Aven, Cell death regulator Aven in Mus musculus

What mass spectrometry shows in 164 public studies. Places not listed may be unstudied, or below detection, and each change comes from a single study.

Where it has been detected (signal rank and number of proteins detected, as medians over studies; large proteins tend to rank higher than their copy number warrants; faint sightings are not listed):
- reticulocytes; no. 910 of 2500 (1 study)
- morula; no. 1600 of 4300 (2 studies, 1500 to 1700)
- immortalized bone marrow-derived macrophages; no. 2100 of 6300 (1 study)
- bEnd.3 cells; no. 2000 of 5600 (1 study)
- 8-cell embryo; no. 1700 of 3900 (2 studies, 1600 to 1800)
- MII oocytes; no. 2000 of 5200 (2 studies, 1500 to 2500)
- pancreas; no. 2400 of 7400 (2 studies)
- induced regulatory T cells; no. 1700 of 3800 (1 study)
- 1-cell embryo; no. 1400 of 2500 (1 study)
- naive CD4+ T cells; no. 1900 of 4500 (1 study)
- full-grown oocytes; no. 1400 of 2200 (1 study)
- late 2-cell embryo; no. 2200 of 5200 (2 studies, 1600 to 2800)
- late 1-cell embryo; no. 2300 of 5200 (2 studies, 1700 to 2800)
- C2C12 cells; no. 2700 of 7200 (1 study)
- neuroblastoma tumor; no. 2900 of 8200 (2 studies, 2600 to 3200)
- oocytes; no. 1900 of 3700 (3 studies, 1700 to 2200)
- Hepa 1-6 cells; no. 2200 of 4500 (1 study)
- peritoneal macrophages; no. 2700 of 6800 (1 study)
- E0771 cells; no. 2600 of 6000 (1 study)
- testis; no. 3100 of 7800 (4 studies, 340 to 5800)
- muscle; no. 2100 of 3500 (1 study)
- RAW264.7 cells; no. 2900 of 6200 (1 study)
- cancer-associated fibroblasts; no. 2800 of 5500 (1 study)
- CD8+ T cells; no. 3100 of 6700 (10 studies, middle half 2600 to 3600)
- activated CD4+ T cells; no. 2600 of 4600 (2 studies, 2400 to 2800)
- pancreatic islets; no. 2900 of 5700 (2 studies, 2400 to 3500)
- heart; no. 2600 of 4400 (6 studies, 1300 to 4700)
- embryo; no. 2900 of 5400 (2 studies, 1800 to 4000)
- NIH-3T3 cells; no. 3300 of 6800 (2 studies, 3100 to 3400)
- pluripotent stem cells; no. 3400 of 7000 (1 study)
- fibroblasts; no. 3600 of 7900 (1 study)
- preCFU-E bone marrow progenitors; no. 2700 of 4400 (1 study)
- blastocyst; no. 2700 of 4400 (3 studies, 2600 to 2700)
- embryonic stem cells; no. 3100 of 5700 (15 studies, middle half 2600 to 3500)
- embryonic fibroblasts; no. 3400 of 6800 (12 studies, middle half 3200 to 4300)
- colon; no. 3400 of 6600 (2 studies, 1800 to 5100)
- lung adenocarcinoma cells; no. 3100 of 5500 (1 study)
- LM3 cells; no. 3200 of 5800 (1 study)
- AML12 cells; no. 3200 of 5600 (2 studies, 2500 to 3900)
- embryo head; no. 3700 of 7400 (1 study)
- B cells; no. 3700 of 7500 (1 study)
- small cell lung cancer cells; no. 3300 of 5700 (1 study)
- CD4+ T cells; no. 3700 of 7100 (5 studies, 2500 to 4600)
- BMA3.1A7 cells; no. 3300 of 5500 (1 study)
- lung; no. 3500 of 6100 (2 studies, 1400 to 5700)
- spermatogonia; no. 3100 of 4600 (1 study)
- thymus; no. 4100 of 8000 (1 study)
- activated B cells; no. 4100 of 7800 (2 studies, 3200 to 4900)
- podocytes; no. 4000 of 7400 (1 study)
- T cells; no. 3800 of 6800 (2 studies, 3600 to 4000)
- blood progenitor cells; no. 4300 of 8300 (1 study)
- round spermatids; no. 3700 of 6100 (2 studies, 3300 to 4200)
- CGR8 cells; no. 3700 of 6000 (1 study)
- pancreatic epithelial cells; no. 3500 of 5400 (1 study)
- mast cells; no. 3900 of 6600 (1 study)
- kidney; no. 3900 of 6800 (3 studies, 1800 to 5600)
- somites; no. 4200 of 7500 (1 study)
- Th17 cells; no. 3800 of 6000 (1 study)
- posterior presomitic mesoderm; no. 4200 of 7400 (1 study)
- glomerulus; no. 3900 of 6300 (3 studies, 3500 to 5400)
- cytotoxic T cells; no. 4000 of 6700 (4 studies, 2700 to 4200)
- anterior presomitic mesoderm; no. 4200 of 7500 (1 study)
- lymph node T cells; no. 4100 of 7000 (1 study)
- kidney tubules; no. 3700 of 5600 (1 study)
- activated splenocytes; no. 3500 of 5000 (1 study)
- Th2 cells; no. 4200 of 7200 (1 study)
- BV-2 cells; no. 3900 of 6200 (3 studies, 2400 to 4100)
- spleen; no. 4400 of 7800 (6 studies, 1500 to 5500)
- liver; no. 4000 of 6500 (19 studies, middle half 3100 to 4400)
- Neuro-2a cells; no. 4300 of 7200 (2 studies)
- colon epithelial cells; no. 4200 of 6800 (3 studies, 3200 to 4300)
- glomeruli; no. 5000 of 9700 (1 study)
- J774A.1 cells; no. 3900 of 5900 (1 study)
- microglia; no. 3900 of 6000 (1 study)
- skeletal muscle; no. 4400 of 7500 (2 studies, 3600 to 5300)
- intestine; no. 4600 of 7800 (2 studies, 3800 to 5400)
- cortical neurons; no. 4800 of 8600 (1 study)
- spinal cord stem cell cultures; no. 4600 of 7700 (1 study)
- B16-F10 cells; no. 4500 of 7400 (1 study)
- lung fibroblasts; no. 4600 of 7100 (1 study)
- striatum; no. 5200 of 8800 (1 study)
- pancreatic cancer cells; no. 4700 of 7100 (1 study)
- ML-1 cells; no. 4700 of 7000 (1 study)
- bone marrow-derived macrophages; no. 5200 of 8000 (2 studies, 5000 to 5300)
- spermatocytes; no. 4900 of 7000 (1 study)
- stomach; no. 5300 of 8000 (2 studies, 5000 to 5600)
- IMG microglial cells; no. 5300 of 7700 (2 studies, 5100 to 5400)
- thalamus; no. 5800 of 8800 (1 study)

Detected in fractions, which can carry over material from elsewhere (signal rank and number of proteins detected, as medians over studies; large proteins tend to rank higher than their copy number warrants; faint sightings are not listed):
- cancer-associated fibroblasts, culture medium; no. 140 of 3400 (1 study)

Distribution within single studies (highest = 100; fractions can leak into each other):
- BV-2 cells 100, microglia 7, cultured microglia 6
- fractions of neural stem cells: cytosol 100, whole 67, nucleus 28

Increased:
- primary B cells from mouse lymph nodes, activated in culture | LPS + IL-4 stimulation vs naive | quantified only in LPS + IL-4 (n=3)
- primary B cells from mouse lymph nodes | activated vs naive | 11× (n=3)
- CD19+ B cells sorted from lymph nodes of adult C57BL/6 mice | LPS and IL-4 (24 h) vs naive | 4× (n=3)
- B cells purified from lymph nodes of adult C57BL/6 mice | anti-CD40 (40 h) vs naive | 3.9× (n=3)
- B cells purified from lymph nodes of adult C57BL/6 mice | anti-CD40 + IL-4 (40 h) vs naive | 5.8× (n=3)
- B cells purified from lymph nodes of adult C57BL/6 mice | anti-IgM (40 h) vs naive | 5.6× (n=3)
- B cells purified from lymph nodes of adult C57BL/6 mice | anti-IgM + anti-CD40 (40 h) vs naive | 7.3× (n=3); this study has 2 more such comparisons
- sorted CD45-intermediate B220-intermediate IgM-negative pro- and pre-B cell precursors from bone marrow of mice | leukemia with homozygous mutant IL7R vs control pro/pre-B cells | 1.7× (n=3)
- CD8+ T cells from wild-type mice | CD3/CD28 stimulation for 48 h vs not stimulated, Foxk1 knockout | 2× (n=4)
- mouse embryonic fibroblasts and early iPSC colonies during reprogramming with Yamanaka factors | day 3 vs day 0 of reprogramming, wild-type | 2× (n=3)
- mouse embryonic fibroblasts and early iPSC colonies during reprogramming with Yamanaka factors | day 3 vs day 0 of reprogramming, CYLD-deficient | 2.4× (n=3)
- mouse embryonic stem cell-derived gastruloids | 48 h vs 0 h | 1.7× (n=3)
- immortalized adult-derived mouse microglial (IMG) cells | interleukin-4 (24 h) vs untreated, in wild type cells | 1.6× (n=3)
- immortalized adult-derived mouse microglial (IMG) cells | LPS (24 h) vs untreated, in wild type cells | 1.5× (n=3)
- immortalized bone-marrow-derived macrophages from mice | Pam3CSK4 (100 ng/mL, 6 h) vs untreated | 1.8× (n=3)
- immortalized bone-marrow-derived macrophages from mice | Pam3CSK4 priming then transfected lipid IVa vs untreated | 1.7× (n=3)
- intestinal epithelial cells isolated from the colon of mice | wild-type Citrobacter rodentium infection vs uninfected | 1.5× (n=2)
- livers of adult female mice after 24 h fasting | hepatocyte Tsc1 knockout with RagA GTP vs wild type | 1.5× (n=4)
- oocytes isolated from mouse ovaries | postnatal day 5 vs day 2 | 2.3× (n=6)
- sorted male germ cells from mouse testis | early diplotene vs late pachytene spermatocytes | 2.7× (n=3)

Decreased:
- splenic follicular B cells from mice, sorted and activated in culture with anti-IgM and IL-4 for 24 h | Myc knockout vs control | 1.8× (n=3)
- primary B cells from mouse lymph nodes, activated in culture | rapamycin vs no rapamycin, both with anti-IgM + anti-CD40 + IL-4 | 2.4× (n=3)
- primary B cells from mouse lymph nodes | MYCi361 vs untreated, both activated | 1.7× (n=3)
- blastocysts from C57BL/6J female x PWK/PhJ male mice, cultured in vitro from 8-cell embryos vs full-grown oocytes of C57BL/6J female mice | blastocyst vs full-grown oocyte | 2.9× (n=2)
- mouse embryonic fibroblasts and early iPSC colonies during reprogramming with Yamanaka factors | CYLD-deficient vs wild-type, day 3 of reprogramming | 1.6× (n=3)
- female 1.8 XX mouse embryonic stem cells | XO vs XX wild type | 1.5× (n=6)
- mouse EPP2 pancreatic cancer cells with doxycycline-induced Cas9 | Elp3 knockout vs control, both with 50 nM rapamycin | 1.7× (n=5)
- mouse EPP2 pancreatic cancer cells with doxycycline-induced Cas9 | 50 nM rapamycin (40 h) vs DMSO in Ctu1 knockout cells | 1.9× (n=5)
- mouse EPP2 pancreatic cancer cells with doxycycline-induced Cas9 | 50 nM rapamycin (40 h) vs DMSO in Elp3 knockout cells | 1.6× (n=5)
- primary hepatocytes isolated from liver of adult male C57BL/6NTac mice and 2D-cultured vs liver of adult male C57BL/6NTac mice | 24 h 2D culture of primary hepatocytes vs whole liver | 4.1× (n=8)
- spleen of C57BL/6J mice | 4 weeks vs 1 week of age | 1.6× (n=10)

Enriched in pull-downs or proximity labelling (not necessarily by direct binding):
- streptavidin pull-downs of biotinylated proteins from cortex of adult mice with astrocyte-specific AAV expression | astrocyte TurboID pull-down vs tdTomato control pull-down, both PBS-injected | quantified only in TurboID PBS (n=3)
- streptavidin pull-downs of biotinylated proteins from cortex of adult mice with astrocyte-specific AAV expression | astrocyte TurboID pull-down vs tdTomato control pull-down, both LPS-injected | quantified only in TurboID LPS (n=3)
- streptavidin pull-downs of BirA*-fusion proximity labeling in mouse embryonic fibroblasts (MEFs) | BirA*-Roquin-1 pull-down vs BirA* alone | 2.1× (n=4)

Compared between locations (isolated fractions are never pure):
- Mus musculus | liver vs brain | 1.6× higher (n=2)
- mouse neural stem cells | nucleus vs whole cell input | 2.3× lower (n=4)
- mouse neural stem cells | nucleus vs cytosol | 3.6× lower (n=4)

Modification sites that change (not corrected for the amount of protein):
- T253 phosphorylation (Q9D9K3): ULK1/ULK2 double knockout mouse embryonic fibroblasts | HBSS starvation (1 h) vs fed DMEM, in ULK1-re-expressing cells | 1.7× lower (n=5)
- Y165 phosphotyrosine (Q9D9K3): mouse NMuMG mammary epithelial cells stably expressing the indicated construct | Fgfr2 lacking exon 18 vs full-length Fgfr2 | 1.7× higher (n=3)